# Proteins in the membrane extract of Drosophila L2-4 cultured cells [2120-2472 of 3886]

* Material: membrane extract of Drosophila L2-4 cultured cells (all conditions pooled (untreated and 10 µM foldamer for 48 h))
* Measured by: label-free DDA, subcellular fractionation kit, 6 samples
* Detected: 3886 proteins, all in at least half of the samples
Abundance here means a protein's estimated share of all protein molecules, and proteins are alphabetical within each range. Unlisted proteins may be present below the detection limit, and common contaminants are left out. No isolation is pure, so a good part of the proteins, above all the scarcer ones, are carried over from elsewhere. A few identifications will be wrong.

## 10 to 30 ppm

| gene name | description |
| --- | --- |
| 4EHP | Eukaryotic translation initiation factor 4E homologous protein, isoform A |
| Aatf | Protein Aatf |
| abs | ATP-dependent RNA helicase abstrakt |
| AC | GH08173p |
| Acbp7 | LD25952p |
| Acbp8 | LD35087p |
| Acsf2 | Medium-chain acyl-CoA ligase ACSF2, mitochondrial |
| Ae2 | Anion exchange protein |
| AgmNAT | Agmatine N-acetyltransferase |
| Ak6 | Adenylate kinase isoenzyme 6 homolog |
| Alp12 | Alkaline phosphatase |
| Ankle2 | Ankyrin repeat and LEM domain-containing protein 2 homolog |
| AP-2sigma | AP complex subunit sigma |
| Apf | Bis(5-nucleosyl)-tetraphosphatase [asymmetrical] |
| aPKC | Atypical protein kinase C |
| APP-BP1 | Nedd8-activating enzyme E1 regulatory subunit |
| Aps | Aps, isoform A |
| Arfip | Arfaptin |
| AsnRS-m | Asparagine--tRNA ligase |
| AsnS | Asparagine synthetase [glutamine-hydrolyzing] |
| Atg16 | Autophagy-related 16, isoform C |
| Baldspot | Very long chain fatty acid elongase 6 |
| ball | Nucleosomal histone kinase 1 |
| barr | Condensin complex subunit 2 |
| bbc | Bb in a boxcar, isoform E |
| BcDNA.LD23634 | BcDNA.LD23634 |
| BcDNA:GH04637 | Phosphatidylinositol-3-phosphate phosphatase |
| BcDNA:RE30346 | Uncharacterized protein, isoform C |
| BcDNA:RH17411 | GEO09647p1 |
| BEST:LD29336 | CG8326-PA |
| betaTub97EF | Tubulin beta chain |
| bif | Bifocal, isoform D |
| bocks | LEM domain-containing protein Bocksbeutel |
| boi | Brother of ihog, isoform B |
| brn | Beta-1,3-galactosyltransferase brn |
| Brr2 | U5 small nuclear ribonucleoprotein 200 kDa helicase |
| bs13c01.y1 | Mitochondrial 18 kDa protein |
| Bx42 | Puff-specific protein Bx42 |
| Ccm3 | Cerebral cavernous malformation 3 |
| Ccz1 | Vacuolar fusion protein CCZ1 homolog |
| CDase | Neutral ceramidase |
| Cdk5 | Cyclin-dependent kinase 5 homolog |
| CG10214 | Probable oligoribonuclease |
| CG11414-RA | RING-type E3 ubiquitin transferase |
| cg11777 | Peptidyl-prolyl cis-trans isomerase |
| CG12096 | 26S proteasome non-ATPase regulatory subunit 5 |
| CG12258 | LD33178p |
| CG12259 | Protein FAM50 homolog |
| CG13638 | E3 ubiquitin-protein transferase MAEA |
| CG14230 | Probable RNA-binding protein CG14230 |
| CG14722 | WD repeat-containing protein 55 homolog |
| CG15099 | Protein DOP1 homolog |
| CG15881-RA | Coiled-coil domain-containing protein 58 |
| CG1704 | Acyl-CoA-binding domain-containing protein 6 |
| CG1737-RA | Uncharacterized protein, isoform C |
| CG17528 | Serine/threonine-protein kinase CG17528 |
| CG2614 | eEF1A lysine and N-terminal methyltransferase homolog |
| CG2691 | RRP12-like protein |
| CG31915 | Glycosyltransferase 25 family member |
| CG32281 | tRNA (guanine(37)-N(1))-methyltransferase |
| CG3527 | Ribosomal RNA small subunit methyltransferase NEP1 |
| CG4593-RA | Coiled-coil domain-containing protein 25 |
| CG5902 | Uncharacterized protein CG5902 |
| CG6316 | LD47413p |
| CG6537 | DET1- and DDB1-associated protein 1 |
| CG7441-RA | Tryptophanyl-tRNA synthetase |
| CG7611 | WD repeat-containing protein 26 homolog |
| CG7687 | LD22337p |
| CG8414 | Polynucleotide 5'-hydroxyl-kinase NOL9 |
| CG8858 | Proteasome-associated protein ECM29 homolog |
| CG9153-RB | HECT and RLD domain containing E3 ubiquitin ligase 4, isoform A |
| CG9216 | GH03748p2 |
| CG9393 | Metaxin-1 homolog |
| CG9853 | Golgi to ER traffic protein 4 homolog |
| chb | CLIP-associating protein |
| Chrac-14 | DNA polymerase epsilon subunit 3 |
| cin | Molybdenum cofactor synthesis protein cinnamon |
| ClC-b | Chloride channel protein |
| clone | Titin |
| Cog2 | Conserved oligomeric Golgi complex subunit 2 |
| Cog6 | Conserved oligomeric Golgi complex subunit 6 |
| coil | Coilin |
| Cpes | Ceramide phosphoethanolamine synthase |
| CRAT | Carnitine O-Acetyl-Transferase, isoform E |
| csul | Protein arginine N-methyltransferase 5 |
| CT34370 | LD29159p |
| CycY | Cyclin Y, isoform A |
| Dap160 | Dynamin associated protein 160, isoform B |
| DCTN1-p150 | Dynactin subunit 1 |
| Dd | CTD nuclear envelope phosphatase 1 homolog |
| Det | Deterin |
| Dhap-at | Dihydroxyacetone phosphate acyltransferase, isoform A |
| Dhfr | Dihydrofolate reductase |
| dia | Protein diaphanous |
| Dmel\CG10139 | GH05836p |
| Dmel\CG10194 | GH04973p |
| Dmel\CG10375 | LD07883p |
| Dmel\CG10413 | Solute carrier family 12 member 9 |
| Dmel\CG10463 | tRNA-dihydrouridine(47) synthase |
| Dmel\CG11030 | FI04466p |
| Dmel\CG11164 | Ribonuclease H2 subunit B |
| Dmel\CG11309 | GH24315p |
| Dmel\CG11807 | SD03973p |
| Dmel\CG1265 | Solute carrier family 66 member 3 |
| Dmel\CG14721 | Thiamine diphosphokinase |
| Dmel\CG15141 | LD24839p |
| Dmel\CG16787 | FI07217p |
| Dmel\CG17224 | FI09636p |
| Dmel\CG18259 | FI13061p |
| Dmel\CG18528 | RE57978p |
| Dmel\CG18789 | C3H1-type domain-containing protein |
| Dmel\CG1983 | Pyridoxal phosphate homeostasis protein |
| Dmel\CG2059 | sn-1-specific diacylglycerol lipase ABHD11 |
| Dmel\CG2100 | GM13341p |
| Dmel\CG2875 | LD21615p |
| Dmel\CG2972 | RNA-binding protein NOB1 |
| Dmel\CG30059 | SD03412p |
| Dmel\CG31637 | LD35051p |
| Dmel\CG31937 | IP05441p |
| Dmel\CG32069 | Immediate early response 3-interacting protein 1 |
| Dmel\CG32109 | RE60105p |
| Dmel\CG3358 | Deoxyribonuclease TATDN1 |
| Dmel\CG3534 | Xylulose kinase |
| Dmel\CG3625 | GH04039p |
| Dmel\CG3662 | Integral membrane protein 2 |
| Dmel\CG3735 | Uncharacterized protein, isoform A |
| Dmel\CG3995 | Regulatory protein zeste |
| Dmel\CG4036 | Uncharacterized protein, isoform A |
| Dmel\CG4658 | RE10231p |
| Dmel\CG4822 | FI05267p |
| Dmel\CG5126 | LD42035p |
| Dmel\CG5439 | LD35592p |
| Dmel\CG5613 | Mannosyl-glycoprotein endo-beta-N-acetylglucosaminidase |
| Dmel\CG5776 | LD25466p |
| Dmel\CG5793 | oxaloacetate tautomerase |
| Dmel\CG6769 | LD10434p |
| Dmel\CG7130 | GEO11142p1 |
| Dmel\CG7246 | RE67794p |
| Dmel\CG7289 | LD12115p |
| Dmel\CG7632 | SD17025p |
| Dmel\CG7685 | Uncharacterized protein, isoform B |
| Dmel\CG8132 | omega-amidase |
| Dmel\CG8187 | LD35843p |
| Dmel\CG8289 | Uncharacterized protein, isoform B |
| Dmel\CG8360 | Cytidine deaminase |
| Dmel\CG8441 | LD38910p |
| Dmel\CG8468 | SD10469p |
| Dmel\CG8531 | LD27406p |
| Dmel\CG8607 | Uncharacterized protein |
| Dmel\CG8613 | RE10908p |
| Dmel\CG9175 | FI09914p |
| Dmel\CG9331 | Glyoxylate reductase/hydroxypyruvate reductase |
| Dmel\CG9641 | Uncharacterized protein, isoform B |
| Dmel\CG9775 | RE74585p |
| Dmel\CG9799 | WD repeat-containing protein 55 homolog |
| Dmel\CG9921 | RE16337p |
| Dnz1 | Palmitoyltransferase |
| drongo | Drongo, isoform I |
| Dscam1 | Cell adhesion molecule Dscam1 |
| e(r) | Protein enhancer of rudimentary |
| EG:22E5.7 | GH10944p |
| eIF2A | Eukaryotic translation initiation factor 2A |
| eIF2B-alpha | eIF-2B GDP-GTP exchange factor subunit alpha |
| Elp3 | Elongator complex protein 3 |
| EndoB | Endophilin B, isoform C |
| Etl1 | SWI/SNF-related matrix-associated actin-dependent regulator of chromatin subfamily A containing DEAD/H box 1 homolog |
| faf | Probable ubiquitin carboxyl-terminal hydrolase FAF |
| FCHo2 | Uncharacterized protein, isoform A |
| Fdx1 | Adrenodoxin-like protein 1, mitochondrial |
| Fibp | Fibp, isoform J |
| FLASH | FLICE-associated huge protein, isoform A |
| Fntb | Protein farnesyltransferase subunit beta |
| fws | Conserved oligomeric Golgi complex subunit 5 |
| g | AP-3 complex subunit delta |
| Galt | Probable galactose-1-phosphate uridylyltransferase |
| GalT4 | LD29807p |
| Gart | Trifunctional purine biosynthetic protein adenosine-3 |
| garz | Gartenzwerg, isoform B |
| GCS1 | Glucosidase 1, isoform B |
| gi23171351 | FI21235p1 |
| glob1 | GEO09476p1 |
| Gmap | Golgi microtubule-associated protein, isoform D |
| Gmer | Probable GDP-L-fucose synthase |
| Gnpda | Glucosamine-6-phosphate deaminase |
| Golgin245 | Golgin-245 |
| Golgin84 | Golgin-84 |
| GstE9 | Glutathione S transferase E9 |
| GstZ1 | Probable maleylacetoacetate isomerase 1 |
| gw | Protein Gawky |
| Gyf | GIGYF family protein Gyf |
| heix | UbiA prenyltransferase domain-containing protein 1 homolog |
| Hexo1 | Beta-N-acetylhexosaminidase |
| Hmgcl | Hydroxymethylglutaryl-CoA lyase |
| hog | GEO12045p1 |
| holn1 | CD2 antigen cytoplasmic tail-binding protein 2 homolog |
| hrm | Hermes, isoform A |
| HSP20 | NudC domain-containing protein 1 |
| Hsp27 | Heat shock protein 27 |
| hyd | E3 ubiquitin-protein ligase hyd |
| I-2 | Inhibitor-2 |
| i207 | FI20216p1 |
| ima | LD36653p |
| Iru | E3 ubiquitin-protein ligase Iruka |
| Iswi | Chromatin-remodeling complex ATPase chain Iswi |
| jar | Myosin heavy chain 95F |
| KdelR | ER lumen protein-retaining receptor |
| key | NF-kappa-B essential modulator |
| koi | Klaroid protein |
| kri | Krishah, isoform A |
| l(2)05287 | FI12406p |
| l(2)34Fd | Nucleolar protein 10 |
| l(3)07882 | Nucleolar protein 14 homolog |
| L2HGDH | L-2-hydroxyglutarate dehydrogenase, mitochondrial |
| Lis-1 | Lissencephaly-1 homolog |
| lqfR | Liquid facets-Related, isoform D |
| LRR | Leucine-rich repeat, isoform C |
| Ltn1 | E3 ubiquitin-protein ligase listerin |
| mab-21 | Protein mab-21 |
| Mad1 | FI09619p |
| mahj | Protein mahjong |
| MAN1 | Inner nuclear membrane protein Man1 |
| March5 | E3 ubiquitin-protein ligase MARCHF5 |
| mask | Ankyrin repeat and KH domain-containing protein mask |
| mbm | Protein mushroom body miniature |
| MED4 | Mediator of RNA polymerase II transcription subunit 4 |
| meigo | Solute carrier family 35 member B1 homolog |
| Meltrin | Meltrin, isoform D |
| MEP-1 | MEP-1, isoform A |
| MESK2 | Misexpression suppressor of KSR 2, isoform K |
| MFS3 | Major facilitator superfamily transporter 3 |
| mIF3 | IP07950p |
| mindy3 | Ubiquitin carboxyl-terminal hydrolase MINDY-3 homolog |
| Mink | LD43724p |
| Moca-cyp | Moca-cyp, isoform A |
| mRF1 | LD18447p |
| mRpL11 | Large ribosomal subunit protein uL11m |
| mRpL52 | Large ribosomal subunit protein mL52 |
| mRpS21 | Mitochondrial ribosomal protein S21, isoform A |
| mRpS23 | Mitochondrial ribosomal protein S23 |
| mRpS24 | Small ribosomal subunit protein uS3m |
| mtgo | LD30602p |
| Mtr3 | FI01414p |
| Mul1 | Mitochondrial E3 ubiquitin protein ligase 1 |
| Mvd | Diphosphomevalonate decarboxylase |
| ND-13B | NADH dehydrogenase (Ubiquinone) 13 kDa B subunit |
| Ndf | Cytokine-like nuclear factor N-PAC |
| Nedd4 | E3 ubiquitin-protein ligase Nedd-4 |
| Nmnat | Nicotinamide-nucleotide adenylyltransferase |
| Npc1a | Niemann-Pick type C-1a, isoform E |
| Ns4 | Guanine nucleotide-binding protein-like 1 |
| Ntmt | Alpha N-terminal protein methyltransferase 1 |
| Nubpl | Iron-sulfur cluster transfer protein Nubpl |
| Nup107 | Nuclear pore complex protein Nup107 |
| Nup154 | Nuclear pore complex protein Nup154 |
| Nup205 | Nuclear pore complex protein Nup205 |
| Nup214 | Nuclear pore complex protein Nup214 |
| Nup54 | Probable nucleoporin Nup54 |
| Nup93-2 | Nuclear pore protein |
| Nxt1 | NTF2-related export protein |
| Oga | O-GlcNAcase |
| osi | Electron transfer flavoprotein regulatory factor 1 homolog |
| PEK | Eukaryotic translation initiation factor 2-alpha kinase |
| pelo | Protein pelota |
| peo | Protein pendolino |
| Pex16 | Peroxisomal membrane protein PEX16 |
| Pfdn4 | Probable prefoldin subunit 4 |
| Pgm1 | Phosphoglucomutase 1 |
| PheRS-m | Probable phenylalanine--tRNA ligase, mitochondrial |
| PIG-F | Phosphatidylinositol glycan anchor biosynthesis class F |
| PIG-K | Putative GPI-anchor transamidase |
| Pis | CDP-diacylglycerol--inositol 3-phosphatidyltransferase |
| pll | Serine/threonine-protein kinase pelle |
| Pmp70 | Peroxisomal membrane protein 70 kDa, isoform C |
| pn | EG:152A3.5 protein (Fbgn0003116 |
| pod1 | Coronin |
| poe | Protein purity of essence |
| PolA2 | DNA polymerase alpha subunit B |
| POLDIP2 | GH11824p |
| Polr1E | LD14127p |
| Pop2 | CCR4-NOT transcription complex subunit 7 |
| Ppat-Dpck | Bifunctional phosphopantetheine adenylyltransferase - Dephospho-CoA kinase |
| PrBP | Probable cGMP 3',5'-cyclic phosphodiesterase subunit delta |
| Prim2 | DNA primase large subunit |
| Prp40 | LD24714p |
| Prp6 | PRP6 homolog |
| Pym | Partner of Y14 and mago |
| Rabex-5 | Rabaptin-5-associated exchange factor for Rab5 |
| RabGGTa | Geranylgeranyl transferase type-2 subunit alpha |
| Rat1 | 5'-3' exoribonuclease 2 homolog |
| Rbf | Retinoblastoma family protein |
| rdgBbeta | Cytoplasmic phosphatidylinositol transfer protein 1 |
| Rexo5 | LD29573p |
| Rfc37 | Replication factor C subunit 2 |
| rho-4 | Rhomboid protease |
| RhoGAP5A | Rho GTPase activating protein at 5A, isoform B |
| RhoGAP68F | Rho GTPase-activating protein 68F |
| RhoGEF2 | Rho guanine nucleotide exchange factor 2, isoform G |
| RIOK1 | Serine/threonine-protein kinase RIO1 |
| Rnf11 | GEO07743p1 |
| Rrp7 | LD29822p |
| Saf-B | Scaffold attachment factor B, isoform B |
| SamDC | S-adenosylmethionine decarboxylase proenzyme |
| Samtor | S-adenosylmethionine sensor upstream of mTORC1 |
| Sarm | NAD(+) hydrolase sarm1 |
| sbr | Nuclear RNA export factor 1 |
| scra | Anillin |
| Sec16 | Secretory 16, isoform E |
| Secp43 | tRNA selenocysteine 1-associated protein 1 |
| Sf3a1 | Splicing factor 3A subunit 1 |
| shot | Short stop, isoform H |
| Sin3A | Sin3A, isoform H |
| sip2 | LD08056p |
| SLC46 | Probable peptidoglycan muropeptide transporter SLC46 |
| sli | Protein slit |
| Snap29 | LD03592p |
| Sodh-2 | Polyol dehydrogenase |
| spt4 | Transcription elongation factor SPT4 |
| sra | Protein sarah |
| Srp54 | LD29830p |
| Su(fu) | Suppressor of fused homolog |
| Su(P) | Microsomal prostaglandin E synthase 2 |
| Swim | RE01730p |
| Syf2 | Pre-mRNA-splicing factor Syf2 |
| Syp | Syncrip, isoform Q |
| Syx8 | Syntaxin 8 |
| Tango4 | Pleiotropic regulator 1 |
| Tango5 | FI17817p1 |
| Tbc1d15-17 | TBC1 domain family member 15 |
| Tcs1 | Threonylcarbamoyl-AMP synthase |
| Tdrd3 | Tudor domain-containing protein 3 |
| TfIIB | Transcription initiation factor IIB |
| TfIIFbeta | General transcription factor IIF subunit 2 |
| Thg | Probable tRNA(His) guanylyltransferase |
| thoc5 | THO complex subunit 5 |
| tlk | Tousled-like kinase, isoform I |
| TRAM | Translocating chain-associated membrane protein |
| TyrRS-m | Tyrosine--tRNA ligase, mitochondrial |
| U4-U6-60K | SD09427p |
| Ube4A | Ubiquitin conjugation factor E4 A |
| Ude | Uracil-DNA degrading factor, isoform B |
| unk | RING finger protein unkempt |
| unmet | Carnosine N-methyltransferase unmet |
| Upf1 | Regulator of nonsense transcripts 1 homolog |
| Use1 | Vesicle transport protein USE1 |
| usp | Protein ultraspiracle |
| Usp30 | Ubiquitin carboxyl-terminal hydrolase 30 homolog |
| Vps13 | Intermembrane lipid transfer protein Vps13 |
| Vps45 | Vacuolar protein sorting-associated protein 45 |
| Wdr37 | WD repeat-containing protein 37 |
| wds | Protein will die slowly |
| wfs1 | Wolframin |
| Ythdc1 | YTH domain-containing protein 1 |
| Zw10 | Centromere/kinetochore protein zw10 |